## Rattus norvegicus Ehd4 (EH-domain containing 4)

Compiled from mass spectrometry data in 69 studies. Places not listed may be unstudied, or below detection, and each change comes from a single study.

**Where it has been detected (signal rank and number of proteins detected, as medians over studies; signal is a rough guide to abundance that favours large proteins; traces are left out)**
lung  #150 of 7600 (2 studies, 86 to 210)
cardiomyocytes  #200 of 4000 (3 studies, 170 to 340)
right atrium  #280 of 5700 (1 study)
left atrium  #290 of 5600 (1 study)
right ventricle  #370 of 5300 (1 study)
primitive heart tube  #430 of 7100 (1 study)
left ventricle  #390 of 5400 (1 study)
NR8383 cells  #460 of 6000 (1 study)
heart left ventricle  #390 of 3300 (5 studies, 280 to 520)
submandibular gland  #470 of 4700 (1 study)
cardiomyocyte-neuron co-culture  #350 of 2500 (1 study)
heart  #430 of 3200 (10 studies, middle half 370 to 530)
atrial cardiomyocytes  #520 of 4400 (1 study)
cardiac fibroblasts  #430 of 2800 (1 study)
trigeminal ganglion  #570 of 4800 (1 study)
neurointermediate lobe of pituitary  #730 of 7400 (2 studies, 660 to 800)
biotube graft  #380 of 1600 (1 study)
prostate  #680 of 3900 (1 study)
bone marrow mesenchymal stromal cells  #960 of 7300 (1 study)
colon  #580 of 1800 (1 study)
kidney  #1100 of 6200 (4 studies, 770 to 1200)
cultured neuronal cells  #1200 of 6300 (1 study)
kidney tubules  #1300 of 5900 (1 study)
heart primordium  #1700 of 7200 (1 study)
skeletal muscle  #1200 of 3400 (1 study)
spinal cord  #1600 of 6700 (2 studies, 1300 to 2000)
astrocytes  #1200 of 3700 (1 study)
glomerulus  #1600 of 6200 (1 study)
PC12 cells  #1200 of 3600 (1 study)
INS-1E cells  #2400 of 10000 (1 study)
blood  #920 of 1400 (1 study)
medial prefrontal cortex  #1700 of 4500 (1 study)
cerebellum molecular layer  #1900 of 5100 (1 study)
nucleus accumbens  #2000 of 5900 (2 studies, 1900 to 2200)
R28 cells  #1700 of 4200 (1 study)
RCS cells  #1600 of 3400 (1 study)
cerebellar white matter  #2000 of 4900 (1 study)
urine  #1300 of 1900 (1 study)
ovary  #1600 of 2400 (1 study)
frontal cortex  #2600 of 5800 (2 studies, 2400 to 2800)
testis  #2600 of 5600 (1 study)
cerebral cortex  #2200 of 3900 (1 study)
liver  #2500 of 4600 (3 studies, 1800 to 3300)
hippocampus  #2800 of 5200 (6 studies, 2000 to 3200)
medial amygdala  #2600 of 4500 (1 study)
oligodendrocyte precursor cells  #2300 of 3400 (1 study)
Sertoli cells  #2700 of 4400 (1 study)
INS-1 cells  #2700 of 4600 (1 study)

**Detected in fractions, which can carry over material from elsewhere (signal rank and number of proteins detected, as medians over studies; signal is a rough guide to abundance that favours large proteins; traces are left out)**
cultured neuronal cells, culture medium  #110 of 2900 (1 study)
right ventricle, mitochondria  #140 of 2500 (1 study)
L6 myoblasts, membranes  #900 of 6200 (1 study)
INS-1E cells, cytoplasm  #1300 of 6800 (1 study)

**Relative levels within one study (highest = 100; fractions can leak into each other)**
lung 100, kidney 20, skeletal muscle 14, testis 5
fractions of INS-1E cells: cytoplasm 100, whole 42, membranes 10, nucleus 6

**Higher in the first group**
angiotumoroid (tumor cells plus microvascular fragments) vs microvascular fragment spheroid, in angiotumoroids of primary rat breast tumor cells co-cultured with adipose-derived microvascular fragments in low-attachment culture vs spheroids of rat adipose-derived microvascular fragments grown in low-attachment culture: 1.7× (n=4)
myocardial infarction vs sham operation, 15 days after operation, in heart tissue of rats: 1.6× (n=3)
15 days vs day of myocardial infarction, untreated, in heart tissue of rats: 2.1× (n=3)

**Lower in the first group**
Tbx18 transduction vs GFP transduction, in neonatal rat ventricular myocytes in culture: 1.8× (n=5)

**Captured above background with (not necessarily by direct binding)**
biotinylated (+H2O2) vs non-activated (-H2O2) Cavβ2b-APEX2 pull-down, in streptavidin pull-downs from adult rat cardiomyocytes expressing Cavβ2b-V5-APEX2, treated with biotin-phenol: quantified only in with H2O2 (n=3)

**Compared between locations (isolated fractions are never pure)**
cardiac fibroblasts vs cardiomyocytes, in Rattus norvegicus: 2.7× lower (n=3)
cytoplasm vs total lysate, in Rattus norvegicus INS-1E cells: 1.9× higher (n=3)
membrane fraction vs total lysate, in Rattus norvegicus INS-1E cells: 4.8× lower (n=3)
nucleus vs total lysate, in Rattus norvegicus INS-1E cells: 7.7× lower (n=3)
kidney vs liver, in Rattus norvegicus: 2.3× higher (n=3)
lung vs kidney, in Rattus norvegicus: 4.7× higher (n=4)
testis vs kidney, in Rattus norvegicus: 3.6× lower (n=4)

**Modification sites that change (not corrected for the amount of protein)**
S15 phosphorylation (Q8R3Z7): TPA vs untreated, in differentiated rat L6 myotubes: 58× higher (n=3)